**Mesocricetus auratus Dipeptidyl peptidase 2 (Dpp7)**

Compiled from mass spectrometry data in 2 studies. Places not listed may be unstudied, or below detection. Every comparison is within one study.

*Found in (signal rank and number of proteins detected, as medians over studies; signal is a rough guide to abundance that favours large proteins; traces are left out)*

- BHK-21 cells [#2000 of 7000 (1 study)]
- inferior colliculus [#2800 of 5000 (1 study)]

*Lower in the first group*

- 4 °C cold exposure vs 37 °C [hamster BHK-21 fibroblast cells]: 1.9-fold (n=4)